== Glideosome associated protein with multiple membrane spans 2 (PF3D7_0423500) in Plasmodium falciparum ==

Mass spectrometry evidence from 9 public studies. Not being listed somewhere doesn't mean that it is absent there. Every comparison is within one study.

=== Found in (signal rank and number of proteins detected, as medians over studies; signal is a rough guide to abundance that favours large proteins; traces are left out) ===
- gametocytes	#290 of 4300 (1 study)
- cultured cells (Plasmodium falciparum with Homo sapiens)	#350 of 2500 (1 study)
- cultured cells	#470 of 3800 (2 studies, 230 to 710)
- stage V gametocytes	#530 of 2300 (1 study)
- asexual blood stage (Plasmodium falciparum with Homo sapiens)	#2700 of 5900 (1 study)

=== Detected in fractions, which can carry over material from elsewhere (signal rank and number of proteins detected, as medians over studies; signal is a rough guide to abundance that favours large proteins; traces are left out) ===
- gametocytes, 25-35% sucrose fraction	#21 of 1600 (1 study)
- gametocytes, 35-45% sucrose fraction	#110 of 1700 (1 study)
- gametocytes, 45-60% sucrose fraction	#130 of 1700 (1 study)

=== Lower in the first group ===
- GD1 knockout vs wild type, day 3 [Plasmodium falciparum gametocytes in cultured human red blood cells]: 1.9x (n=5)
- GD1 knockout vs wild type, day 5 [Plasmodium falciparum gametocytes in cultured human red blood cells]: 2.6x (n=5)

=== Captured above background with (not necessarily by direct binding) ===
- PhIL1-BirA-GFP with biotin vs wild-type 3D7 with biotin [streptavidin pull-downs from Plasmodium falciparum PfPhIL1-BirA-GFP blood-stage parasites vs streptavidin pull-downs from Plasmodium falciparum 3D7 blood-stage parasites]: 25x (n=2)
- probe 1590 pull-down vs DMSO control [probe pull-downs from saponin-freed Plasmodium falciparum 3D7 blood-stage parasites]: quantified only in probe 1590 (n=3)
- probe 1591 pull-down vs DMSO control [probe pull-downs from saponin-freed Plasmodium falciparum 3D7 blood-stage parasites]: quantified only in probe 1591 (n=3)
- PfSAMS-GFP-BirA pull-down vs wild-type NF54 control pull-down [streptavidin pull-downs from schizont-stage Plasmodium falciparum NF54 parasites cultured in human erythrocytes]: quantified only in PfSAMS BioID (n=3)